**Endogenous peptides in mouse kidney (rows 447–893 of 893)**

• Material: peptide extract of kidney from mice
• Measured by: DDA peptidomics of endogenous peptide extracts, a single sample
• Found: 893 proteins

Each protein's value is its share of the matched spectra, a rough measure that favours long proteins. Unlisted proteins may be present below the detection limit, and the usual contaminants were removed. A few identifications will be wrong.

447. Caprin1  0.059%
448. Naxd  0.059%
449. Dmac2  0.059%
450. Clcn7  0.059%
451. Ostf1  0.059%
452. Polr3d  0.059%
453. Acaa1a  0.059%
454. Exoc3l2  0.059%
455. Endog  0.059%
456. Agps  0.059%
457. Nit1  0.059%
458. Pisd  0.059%
459. Lars2  0.059%
460. Uqcc4  0.059%
461. Prrc1  0.059%
462. Tmt1a3  0.059%
463. Nlrx1  0.059%
464. Tomm5  0.059%
465. Rpl13  0.059%
466. Snca  0.059%
467. Hnrnpa1  0.059%
468. Slc3a1  0.059%
469. Acsm3  0.059%
470. Ndufb6  0.059%
471. Atp5pb  0.059%
472. Prom1  0.059%
473. Ctsb  0.059%
474. Fkbp3  0.059%
475. Rps17  0.059%
476. Gpx3  0.059%
477. Rab6a  0.059%
478. Akr1b10  0.059%
479. Naa15  0.059%
480. Atp6v1e1  0.059%
481. H2ac20  0.059%
482. Anxa1  0.059%
483. Rps15a  0.059%
484. Hp1bp3  0.059%
485. Slc25a20  0.059%
486. Etfrf1  0.059%
487. Rps3a  0.059%
488. Tmem242  0.059%
489. St13  0.059%
490. Cast  0.059%
491. Eif3b  0.059%
492. Hnrnpl  0.059%
493. Pcsk1n  0.059%
494. Abhd14b  0.059%
495. Poldip3  0.059%
496. Eif3a  0.059%
497. Ephx2  0.059%
498. Stt3b  0.059%
499. Eci1  0.049%
500. Clpp  0.049%
501. Otub1  0.049%
502. Cd36  0.049%
503. H2-Ab1  0.049%
504. Hnrnpc  0.049%
505. Idh3b  0.049%
506. Cfl1  0.049%
507. Rpl7a  0.049%
508. Rtn3  0.049%
509. Ndufb7  0.049%
510. Gldc  0.049%
511. Niban1  0.049%
512. Fmo5  0.049%
513. Amt  0.049%
514. Aldoa  0.049%
515. Mfn2  0.049%
516. Rps3  0.049%
517. Pipox  0.049%
518. Mtpap  0.049%
519. Coq4  0.049%
520. Vps26a  0.049%
521. Fus  0.049%
522. Arfgap3  0.049%
523. Phyh  0.049%
524. Cnn3  0.049%
525. Ube2v2  0.049%
526. Anapc7  0.049%
527. Ddah1  0.049%
528. Xylb  0.049%
529. Gypa  0.049%
530. Glyctk  0.049%
531. Palld  0.049%
532. Mrpl43  0.049%
533. Mrps18b  0.049%
534. Ube2f  0.049%
535. Polr2l  0.049%
536. Vdac3  0.049%
537. Ncoa5  0.049%
538. Csnk2a1  0.049%
539. Hdlbp  0.049%
540. Grina  0.049%
541. Jpt1  0.049%
542. Rpl3  0.049%
543. Acot11  0.049%
544. Prr15l  0.049%
545. Snd1  0.049%
546. Vtn  0.049%
547. Tln1  0.049%
548. Hspb1  0.049%
549. Smap  0.049%
550. Ctnnd1  0.049%
551. Fn3krp  0.049%
552. Akr7a2  0.049%
553. Q0VG49, Uncharacterized protein C15orf61 homolog  0.049%
554. Rrbp1  0.049%
555. Hectd3  0.049%
556. Ighm  0.049%
557. Slc27a2  0.049%
558. Mrpl52  0.049%
559. Cxxc1  0.049%
560. Mettl26  0.049%
561. Sod2  0.049%
562. Tardbp  0.049%
563. Lgmn  0.049%
564. Gpx1  0.049%
565. Rtn4ip1  0.049%
566. Esd  0.049%
567. Eif4b  0.049%
568. Hsp90ab1  0.049%
569. Eif4ebp2  0.049%
570. Arhgef16  0.049%
571. Palm3  0.049%
572. Rps7  0.049%
573. Rnaset2b  0.049%
574. Hyou1  0.049%
575. Rplp0  0.049%
576. Pak4  0.049%
577. Plrg1  0.049%
578. Mtco2  0.049%
579. Rpl37a  0.049%
580. Eno1  0.049%
581. Des  0.049%
582. Ppp1r9b  0.049%
583. Msn  0.049%
584. H2ac15  0.049%
585. Ldha  0.049%
586. Casp3  0.049%
587. Atp6v1g1  0.049%
588. Ciapin1  0.049%
589. Ddt  0.049%
590. Cers2  0.049%
591. Mif  0.049%
592. Pds5a  0.049%
593. Mep1a  0.049%
594. Cbs  0.049%
595. Acad11  0.049%
596. Mecp2  0.049%
597. Acsf3  0.039%
598. Psmd5  0.039%
599. Usp8  0.039%
600. Mrpl19  0.039%
601. Npl  0.039%
602. Ints5  0.039%
603. Cyb5b  0.039%
604. Aldh5a1  0.039%
605. Pgam2  0.039%
606. Sdhaf1  0.039%
607. Plpp3  0.039%
608. Dctn1  0.039%
609. Amacr  0.039%
610. Epb41l2  0.039%
611. Lypla1  0.039%
612. Bsnd  0.039%
613. P33monox  0.039%
614. Gss  0.039%
615. Apoc3  0.039%
616. Cfb  0.039%
617. Pzp  0.039%
618. Snu13  0.039%
619. Chmp2b  0.039%
620. Copz1  0.039%
621. Scg3  0.039%
622. Itpa  0.039%
623. Letmd1  0.039%
624. Coq8a  0.039%
625. Eif5  0.039%
626. Khdrbs1  0.039%
627. Dnajc19  0.039%
628. Ranbp1  0.039%
629. Q91WE4, UPF0729 protein C18orf32 homolog  0.039%
630. Apoe  0.039%
631. Ppp1r2  0.039%
632. Acsl1  0.039%
633. Mrps2  0.039%
634. Pcbd1  0.039%
635. Glod4  0.039%
636. Arl3  0.039%
637. Sgta  0.039%
638. Wbp2  0.039%
639. Mapre2  0.039%
640. Trabd  0.039%
641. Fcgrt  0.039%
642. Mark2  0.039%
643. Dnaja3  0.039%
644. Txn  0.039%
645. Erp29  0.039%
646. Eef1g  0.039%
647. Cap1  0.039%
648. Pdlim5  0.039%
649. Chd4  0.039%
650. Gbf1  0.039%
651. Ppia  0.039%
652. Tpk1  0.039%
653. Psmd6  0.039%
654. Hmbs  0.039%
655. Hars1  0.039%
656. Mrps5  0.039%
657. Atp5f1d  0.039%
658. Chdh  0.039%
659. Vps50  0.039%
660. Ces1d  0.039%
661. Mtnd4  0.039%
662. Rnps1  0.039%
663. Cst3  0.039%
664. Mecr  0.039%
665. Afg3l2  0.039%
666. Cplx2  0.039%
667. Btf3  0.039%
668. Wars2  0.039%
669. Vwa8  0.039%
670. Nipsnap2  0.039%
671. Dync1li1  0.039%
672. Tf  0.039%
673. Dnajc3  0.039%
674. Bin1  0.039%
675. Gstz1  0.039%
676. Slc6a19  0.039%
677. Ca12  0.039%
678. Npm1  0.039%
679. Mcrip1  0.039%
680. Atp5mk  0.039%
681. Guca2a  0.039%
682. Hdgf  0.039%
683. Mtatp6  0.039%
684. Ccdc6  0.039%
685. Atp5pd  0.039%
686. Plvap  0.039%
687. Arpc2  0.039%
688. Afg1l  0.039%
689. Dpp7  0.039%
690. Ecsit  0.039%
691. Phykpl  0.039%
692. Cd74  0.039%
693. Miox  0.039%
694. Nfs1  0.039%
695. Kif5b  0.039%
696. Scamp1  0.039%
697. Nudt6  0.039%
698. Ndufb2  0.039%
699. Mavs  0.039%
700. Cyp7b1  0.039%
701. Adk  0.039%
702. Cops5  0.039%
703. Hexb  0.039%
704. Napa  0.039%
705. Pcdh1  0.039%
706. Vwa5a  0.039%
707. Ivd  0.039%
708. Psmd3  0.039%
709. Rbm19  0.039%
710. Fth1  0.039%
711. Pak1  0.029%
712. Acer3  0.029%
713. Tmed3  0.029%
714. H2bc12  0.029%
715. Mcat  0.029%
716. Mphosph6  0.029%
717. Gtpbp6  0.029%
718. Cmas  0.029%
719. Map2k1  0.029%
720. Rbp4  0.029%
721. Serpinh1  0.029%
722. Gas2  0.029%
723. Pacsin2  0.029%
724. Coro1c  0.029%
725. Rpn2  0.029%
726. Podxl  0.029%
727. Nherf2  0.029%
728. Golga2  0.029%
729. Anks4b  0.029%
730. Hscb  0.029%
731. Dglucy  0.029%
732. Eci3  0.029%
733. Ghr  0.029%
734. Pcnp  0.029%
735. Nme1  0.029%
736. Sltm  0.029%
737. Sri  0.029%
738. Chm  0.029%
739. Lgals3  0.029%
740. Yars2  0.029%
741. Npepl1  0.029%
742. Adipoq  0.029%
743. Itih5  0.029%
744. Pcca  0.029%
745. Micu1  0.029%
746. Mthfs  0.029%
747. Psma6  0.029%
748. Myo1c  0.029%
749. Mcee  0.029%
750. Fh  0.029%
751. Cpne1  0.029%
752. Slx9  0.029%
753. Tstd1  0.029%
754. Tpd52l2  0.029%
755. Ctsd  0.029%
756. Hnrnph3  0.029%
757. Plpbp  0.029%
758. Ppp1r1b  0.029%
759. Banf1  0.029%
760. Mmab  0.029%
761. Proz  0.029%
762. Tex264  0.029%
763. Snx12  0.029%
764. Abracl  0.029%
765. Etf1  0.029%
766. Ndufa5  0.029%
767. Ppp6c  0.029%
768. Trappc1  0.029%
769. Sdr39u1  0.029%
770. Cds2  0.029%
771. Rars2  0.029%
772. S100a10  0.029%
773. Cct3  0.029%
774. Vps4a  0.029%
775. Gnpda1  0.029%
776. Mrpl9  0.029%
777. Atp6v1f  0.029%
778. Ypel5  0.029%
779. Pcmtd2  0.029%
780. Snrnp40  0.029%
781. Mtpn  0.029%
782. Rdx  0.029%
783. Uba52  0.029%
784. Tbl2  0.029%
785. Rps13  0.029%
786. Vamp8  0.029%
787. Ptges2  0.029%
788. Gm6793  0.029%
789. Lgalsl  0.029%
790. Rps15  0.029%
791. Ddx3x  0.029%
792. Cstb  0.029%
793. Rae1  0.029%
794. Nfu1  0.029%
795. Gpd1  0.029%
796. Cyb5a  0.029%
797. Slc3a2  0.029%
798. Xrcc6  0.029%
799. Etfdh  0.029%
800. Psme1  0.029%
801. Csad  0.029%
802. 2200002D01Rik  0.029%
803. Grpel1  0.029%
804. Snx5  0.029%
805. Vat1  0.029%
806. Msra  0.029%
807. Hpd  0.029%
808. Uqcrc1  0.029%
809. Hnrnpk  0.029%
810. Dhtkd1  0.029%
811. Gsn  0.029%
812. Csde1  0.029%
813. Idh1  0.029%
814. Sec61g  0.029%
815. Clpb  0.029%
816. Agt  0.029%
817. Naga  0.029%
818. Serpinb6  0.029%
819. Serpine2  0.029%
820. Sars1  0.029%
821. Ndufa10  0.029%
822. Ppib  0.029%
823. Napg  0.029%
824. Ndufa2  0.029%
825. Prodh2  0.029%
826. Ppt1  0.029%
827. Tpm1  0.029%
828. Pcmt1  0.029%
829. Dnpep  0.029%
830. Cbr1  0.029%
831. Clasp2  0.029%
832. Inmt  0.029%
833. Hspa1b  0.029%
834. C4b  0.029%
835. Syngr2  0.029%
836. Hgd  0.029%
837. Twf1  0.029%
838. Kpna3  0.029%
839. Tmed7  0.029%
840. Rell1  0.029%
841. Atp5mj  0.029%
842. Ifitm2  0.029%
843. Neu1  0.029%
844. Polr3b  0.029%
845. Vps13c  0.029%
846. Atp2b1  0.029%
847. Scamp3  0.029%
848. Mtnd5  0.029%
849. Dbnl  0.029%
850. Mylk  0.029%
851. Ociad1  0.029%
852. Lmcd1  0.029%
853. Slc16a1  0.029%
854. Slc16a10  0.029%
855. Agfg1  0.029%
856. Pdlim1  0.029%
857. Slc16a7  0.029%
858. Myo7b  0.029%
859. Acox3  0.029%
860. Serpinb9  0.029%
861. Tubb5  0.029%
862. Tmem14c  0.029%
863. Higd1a  0.029%
864. Aldh2  0.029%
865. Slc25a12  0.029%
866. Ythdf3  0.029%
867. Csrp2  0.029%
868. Dek  0.029%
869. Rab10  0.029%
870. Tmpo  0.029%
871. Sord  0.029%
872. Ldlrap1  0.029%
873. Atp5f1c  0.029%
874. Samm50  0.029%
875. Ganab  0.029%
876. Ahsa1  0.029%
877. Actg1  0.029%
878. Cert1  0.029%
879. Ppp1r7  0.029%
880. Gnao1  0.029%
881. Prcp  0.029%
882. Ctnna1  0.029%
883. Abhd18  0.029%
884. Mrpl53  0.029%
885. Fmo1  0.029%
886. Naa50  0.029%
887. Raly  0.029%
888. Nono  0.029%
889. Mrpl10  0.029%
890. Fabp3  0.029%
891. Psmc2  0.029%
892. Errfi1  0.029%
893. Epb41l1  0.029%